Proteins co-purifying with FLAG-tagged truncated Eif4a2 (PTC isoform) in mouse embryonic stem cells

Eif4a2 produces an alternative transcript containing a premature termination codon that is normally removed by nonsense-mediated mRNA decay; when translated it yields a truncated, unstable eIF4A2 protein. FLAG-tagged versions of this truncated isoform were re-expressed in Eif4a2-knockout mouse embryonic stem cells and pulled down with anti-FLAG beads, and were compared with pull-downs from knockout cells carrying an empty FLAG vector. Cells were treated for 3 h with the proteasome inhibitor epoxomicin to stabilise the short-lived protein.

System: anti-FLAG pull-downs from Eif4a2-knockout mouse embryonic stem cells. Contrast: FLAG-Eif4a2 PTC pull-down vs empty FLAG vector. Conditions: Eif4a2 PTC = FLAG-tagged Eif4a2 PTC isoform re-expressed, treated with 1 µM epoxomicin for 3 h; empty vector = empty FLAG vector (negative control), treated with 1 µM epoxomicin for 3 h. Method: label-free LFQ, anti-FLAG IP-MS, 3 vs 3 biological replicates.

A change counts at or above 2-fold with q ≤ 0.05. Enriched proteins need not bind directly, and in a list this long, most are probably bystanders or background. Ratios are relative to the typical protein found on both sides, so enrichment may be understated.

Of 985 proteins tested, 249 were enriched.

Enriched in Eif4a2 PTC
• Alms1 — 500×, 3/3 agree, q=3e-07
• Ubr4 — 140×, 3/3 agree, q=2e-06
• Birc6 — 80×, 3/3 agree, q=2e-05
• Bag6 — 54×, 3/3 agree, q=2e-05
• Brca2 — 50×, 3/3 agree, q=0.0003
• Pcnt — 36×, 3/3 agree, q=0.0002
• Pcm1 — 34×, 3/3 agree, q=2e-05
• Alg13 — 34×, 3/3 agree, q=4e-06
• Ubr5 — 32×, 3/3 agree, q=2e-06
• Huwe1 — 28×, 3/3 agree, q=3e-05
• Eif4a2 — 27×, 3/3 agree, q=2e-05
• Kank2 — 26×, 3/3 agree, q=6e-05
• Setx — 24×, 3/3 agree, q=6e-05
• Cep55 — 21×, 3/3 agree, q=4e-06
• Polr2b — 19×, 3/3 agree, q=2e-06
• Zwint — 16×, 3/3 agree, q=4e-06
• Psmc3 — 15×, 3/3 agree, q=0.002
• Wdtc1 — 15×, 3/3 agree, q=4e-05
• Maged1 — 14×, 3/3 agree, q=4e-06
• Prkar1a — 14×, 3/3 agree, q=0.0001
• Psmd1 — 12×, 3/3 agree, q=0.0004
• Psmd3 — 12×, 3/3 agree, q=0.0002
• Polr2a — 12×, 3/3 agree, q=9e-06
• Marchf7 — 11×, 3/3 agree, q=8e-05
• Psmc2 — 11×, 3/3 agree, q=9e-06
• Psmc1 — 11×, 3/3 agree, q=1e-05
• Trim71 — 9.1×, 3/3 agree, q=4e-05
• Pou5f1 — 8.9×, 3/3 agree, q=1e-05
• Smc3 — 8.5×, 3/3 agree, q=4e-05
• Eif4enif1 — 8.4×, 3/3 agree, q=0.0001
• Otud4 — 8×, 3/3 agree, q=0.0001
• Atxn2 — 8×, 3/3 agree, q=0.0004
• Psmd4 — 7.9×, 3/3 agree, q=4e-05
• Mov10 — 7.3×, 3/3 agree, q=8e-05
• Cul4b — 7.1×, 3/3 agree, q=5e-05
• Hspb1 — 6.9×, 3/3 agree, q=8e-06
• Faf2 — 6.8×, 3/3 agree, q=4e-05
• Upf1 — 6.5×, 3/3 agree, q=8e-05
• Psmc4 — 6.3×, 3/3 agree, q=0.0005
• Ubac2 — 6.3×, 3/3 agree, q=5e-05
• Psmc5 — 6×, 3/3 agree, q=0.0002
• Psma2 — 5.8×, 3/3 agree, q=3e-05
• Rad51 — 5.6×, 3/3 agree, q=8e-05
• Psmd6 — 5.6×, 3/3 agree, q=0.0005
• Dnajb6 — 5.5×, 3/3 agree, q=2e-05
• Dnajc11 — 5.3×, 3/3 agree, q=0.003
• Usp9x — 5.3×, 3/3 agree, q=0.0001
• Exoc4 — 5.3×, 3/3 agree, q=3e-05
• Cnot3 — 5.3×, 3/3 agree, q=0.0002
• Psmd12 — 5.1×, 3/3 agree, q=0.0001
• Cnot1 — 5.1×, 3/3 agree, q=0.0006
• Eftud2 — 5×, 3/3 agree, q=0.0004
• Edc4 — 5×, 3/3 agree, q=0.002
• Jade1 — 5×, 3/3 agree, q=0.0002
• Kdm3a — 4.9×, 3/3 agree, q=0.0004
• Psmc6 — 4.9×, 3/3 agree, q=0.002
• Nisch — 4.8×, 3/3 agree, q=6e-05
• Sgk1 — 4.8×, 3/3 agree, q=8e-05
• Eif4a3 — 4.8×, 3/3 agree, q=0.0002
• Pfas — 4.7×, 3/3 agree, q=0.0009
• Cenph — 4.6×, 3/3 agree, q=0.0005
• Igf2bp2 — 4.6×, 3/3 agree, q=0.005
• Yme1l1 — 4.6×, 3/3 agree, q=0.001
• Psmd14 — 4.5×, 3/3 agree, q=9e-05
• Mdn1 — 4.4×, 3/3 agree, q=4e-05
• Nup88 — 4.4×, 3/3 agree, q=0.0005
• Pola1 — 4.3×, 3/3 agree, q=0.0003
• Adrm1 — 4.2×, 3/3 agree, q=0.009
• Hmgcr — 4.2×, 3/3 agree, q=0.0002
• Ppp1ca — 4.2×, 3/3 agree, q=0.002
• Tmem209 — 4.1×, 3/3 agree, q=0.003
• Lsm12 — 4.1×, 3/3 agree, q=0.03
• Dnaja2 — 4×, 3/3 agree, q=3e-05
• Melk — 3.9×, 3/3 agree, q=0.001
• Psma1 — 3.9×, 3/3 agree, q=0.005
• Samm50 — 3.9×, 3/3 agree, q=0.002
• Psmb5 — 3.8×, 3/3 agree, q=0.003
• Mastl — 3.7×, 3/3 agree, q=0.001
• Psmd2 — 3.7×, 3/3 agree, q=0.0001
• Psmd11 — 3.7×, 3/3 agree, q=0.0003
• Dvl2 — 3.6×, 3/3 agree, q=0.0005
• Prrc2a — 3.6×, 3/3 agree, q=4e-05
• L1td1 — 3.6×, 3/3 agree, q=0.0001
• Rpa1 — 3.6×, 3/3 agree, q=7e-05
• Igf2bp3 — 3.5×, 3/3 agree, q=8e-05
• Ncapd2 — 3.4×, 3/3 agree, q=0.003
• Dhx30 — 3.4×, 3/3 agree, q=0.0003
• Dnaja1 — 3.4×, 3/3 agree, q=5e-05
• Dnmt1 — 3.4×, 3/3 agree, q=0.001
• Ddb1 — 3.3×, 3/3 agree, q=0.01
• Pum1 — 3.3×, 3/3 agree, q=0.0002
• Fmr1 — 3.3×, 3/3 agree, q=0.001
• Septin1 — 3.3×, 3/3 agree, q=0.04
• Cul2 — 3.3×, 3/3 agree, q=0.005
• Ajuba — 3.2×, 3/3 agree, q=0.0002
• Nup93 — 3.2×, 3/3 agree, q=0.001
• Trip12 — 3.2×, 3/3 agree, q=0.0001
• Herc1 — 3.2×, 3/3 agree, q=0.002
• Prrc2b — 3.1×, 3/3 agree, q=0.0002
• Dkc1 — 3.1×, 3/3 agree, q=0.03
• Cad — 3.1×, 3/3 agree, q=4e-05
• Sgta — 3.1×, 3/3 agree, q=0.0006
• Ap2m1 — 3×, 3/3 agree, q=0.001
• Afg2a — 3×, 3/3 agree, q=0.0003
• Copg1 — 3×, 3/3 agree, q=0.0006
• Tk1 — 3×, 3/3 agree, q=0.0003
• Psma4 — 2.9×, 3/3 agree, q=0.01
• Sptlc1 — 2.8×, 3/3 agree, q=0.0002
• Psma6 — 2.8×, 3/3 agree, q=0.01
• Akap9 — 2.8×, 3/3 agree, q=0.01
• Use1 — 2.8×, 3/3 agree, q=0.0002
• Dhx36 — 2.7×, 3/3 agree, q=0.0008
• Hax1 — 2.7×, 3/3 agree, q=0.0001
• Tns3 — 2.7×, 3/3 agree, q=0.006
• Stau1 — 2.7×, 3/3 agree, q=0.003
• Gnl3l — 2.7×, 3/3 agree, q=0.0002
• Psma3 — 2.6×, 3/3 agree, q=0.03
• Dppa5a — 2.6×, 3/3 agree, q=0.003
• Rtcb — 2.6×, 3/3 agree, q=0.005
• Myl6 — 2.6×, 3/3 agree, q=0.002
• Dynll1 — 2.6×, 3/3 agree, q=0.0008
• Vcp — 2.6×, 3/3 agree, q=0.007
• Larp1 — 2.5×, 3/3 agree, q=0.001
• Gemin5 — 2.5×, 3/3 agree, q=0.005
• Rps27a — 2.5×, 3/3 agree, q=0.001
• Ap2a2 — 2.5×, 3/3 agree, q=0.008
• Gpn1 — 2.4×, 3/3 agree, q=0.006
• Pabpc4 — 2.4×, 3/3 agree, q=0.0001
• Prc1 — 2.4×, 3/3 agree, q=0.008
• Zc3h18 — 2.4×, 3/3 agree, q=0.001
• Dnajc7 — 2.4×, 3/3 agree, q=0.0002
• Prpf8 — 2.4×, 3/3 agree, q=0.0001
• Rfc5 — 2.4×, 3/3 agree, q=0.004
• Eloc — 2.3×, 3/3 agree, q=0.002
• Psmd7 — 2.3×, 3/3 agree, q=0.0005
• Slc25a1 — 2.3×, 3/3 agree, q=0.01
• Scd2/Scd3/Scd1 — 2.3×, 3/3 agree, q=0.005
• Ythdf2 — 2.3×, 3/3 agree, q=0.0003
• Abce1 — 2.2×, 3/3 agree, q=0.0002
• Ddx20 — 2.2×, 3/3 agree, q=0.0003
• Cct2 — 2.2×, 3/3 agree, q=0.0005
• Akap8 — 2.2×, 3/3 agree, q=0.002
• Hdlbp — 2.2×, 3/3 agree, q=0.04
• Luzp1 — 2.2×, 3/3 agree, q=0.001
• Igf2bp1 — 2.1×, 3/3 agree, q=0.0005
• Rbbp4 — 2.1×, 3/3 agree, q=0.03
• Vdac3 — 2.1×, 3/3 agree, q=0.03
• Nup205 — 2×, 3/3 agree, q=0.002
• Hspa8 — 2×, 3/3 agree, q=0.0005
• Elob — 2×, 3/3 agree, q=0.002
• Fxr2 — 2×, 3/3 agree, q=0.003

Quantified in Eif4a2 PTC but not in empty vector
• Sipa1l2 — 3/3 replicates
• Bag3 — 3/3 replicates
• Gprasp1 — 3/3 replicates
• Akap11 — 3/3 replicates
• Cdk5rap2 — 3/3 replicates
• Ambra1 — 3/3 replicates
• Mga — 3/3 replicates
• Get4 — 3/3 replicates
• Sqstm1 — 3/3 replicates
• Hectd1 — 3/3 replicates
• Ppp1r15b — 3/3 replicates
• Cep192 — 3/3 replicates
• Hook2 — 3/3 replicates
• Nr0b1 — 3/3 replicates
• Smg7 — 3/3 replicates
• Kcmf1 — 3/3 replicates
• Wrnip1 — 3/3 replicates
• Helz — 3/3 replicates
• Mycbp2 — 3/3 replicates
• Rpap3 — 3/3 replicates
• Eif4a2_isoform4(PTC)flag — 3/3 replicates
• Dhx16 — 3/3 replicates
• Asxl1 — 3/3 replicates
• Herc2 — 3/3 replicates
• Pja1 — 3/3 replicates
• Haus8 — 3/3 replicates
• Ogt — 3/3 replicates
• Cnot10 — 3/3 replicates
• Mcm3ap — 3/3 replicates
• Nfx1 — 3/3 replicates
• Syde2 — 3/3 replicates
• Srebf2 — 3/3 replicates
• Rlim — 3/3 replicates
• Kdm5b — 3/3 replicates
• Ccdc88a — 3/3 replicates
• Myo10 — 3/3 replicates
• Uri1 — 3/3 replicates
• Casc3 — 3/3 replicates
• Resf1 — 3/3 replicates
• Tex14 — 3/3 replicates
• Inpp5d — 3/3 replicates
• Top3b — 3/3 replicates
• Cep164 — 3/3 replicates
• FAM120A — 3/3 replicates
• Dock6 — 3/3 replicates
• Ncoa4 — 3/3 replicates
• Ecd — 3/3 replicates
• Talpid3 — 3/3 replicates
• Ccp110 — 3/3 replicates
• Mtr — 3/3 replicates
• Fig4 — 3/3 replicates
• Polr3b — 3/3 replicates
• Trim27 — 3/3 replicates
• Rnf126 — 3/3 replicates
• Peg10 — 3/3 replicates
• Espl1 — 3/3 replicates
• Aimp1 — 3/3 replicates
• Cenpe — 3/3 replicates
• Nbr1 — 3/3 replicates
• Btbd10 — 3/3 replicates
• Hap1 — 3/3 replicates
• Cdkal1 — 3/3 replicates
• Bbs2 — 3/3 replicates
• Rnf115 — 3/3 replicates
• Apc — 3/3 replicates
• Skic3 — 3/3 replicates
• N4bp3 — 3/3 replicates
• Map1b — 3/3 replicates
• Smpd4 — 3/3 replicates
• Kif11 — 3/3 replicates
• Maea — 3/3 replicates
• Smg6 — 3/3 replicates
• Wdr62 — 3/3 replicates
• Mkrn1 — 3/3 replicates
• Pex5 — 3/3 replicates
• Amotl2 — 3/3 replicates
• Nynrin — 3/3 replicates
• Spats2 — 3/3 replicates
• Psmb2 — 3/3 replicates
• Dusp16 — 3/3 replicates
• Fam83d — 3/3 replicates
• Eif2b4 — 3/3 replicates
• Apobec3 — 3/3 replicates
• Herpud1 — 3/3 replicates
• Tasor — 3/3 replicates
• Ncdn — 3/3 replicates
• Klhl11 — 3/3 replicates
• Med17 — 3/3 replicates
• Ube3a — 3/3 replicates
• Tamm41 — 3/3 replicates
• Dcaf8 — 3/3 replicates
• Mtcl1 — 3/3 replicates
• Ndc80 — 3/3 replicates
• Pnpla6 — 3/3 replicates
• Garre1 — 3/3 replicates
• Tyw1 — 3/3 replicates
• Cnot11 — 3/3 replicates
• Mad1l1 — 3/3 replicates

Many of the most enriched partners belong to protein quality control and degradation, including the ubiquitin ligases Ubr4, Ubr5, Huwe1, Birc6 and Hectd1, the chaperone regulators Bag6 and Bag3, Sqstm1 and several 26S proteasome subunits. This fits a misfolded, rapidly degraded protein trapped under proteasome inhibition, so many of these interactions may reflect its turnover rather than its function. Centrosomal proteins (Alms1, Pcnt, Pcm1, Cep192, Cdk5rap2) and the pluripotency factor Pou5f1 are also enriched.